Equus caballus UROD Uroporphyrinogen decarboxylase [A0A3Q2I0X0]

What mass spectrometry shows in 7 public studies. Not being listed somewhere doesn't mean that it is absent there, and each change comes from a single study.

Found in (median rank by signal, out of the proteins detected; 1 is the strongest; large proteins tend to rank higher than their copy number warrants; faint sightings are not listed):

  endometrium	#64 of 2000 (1 study)
  left atrium	#470 of 3100 (3 studies, 350 to 970)
  myofibroblasts	#520 of 3200 (1 study)
  left ventricle	#710 of 3600 (2 studies, 430 to 990)
  right atrium	#740 of 3900 (2 studies, 450 to 1000)
  right ventricle	#1000 of 4600 (1 study)
  superficial digital flexor tendon	#1200 of 4600 (1 study)
  deep digital flexor tendon	#1200 of 3900 (1 study)
  common digital extensor tendon	#1200 of 3800 (1 study)
  articular cartilage	#1000 of 3000 (1 study)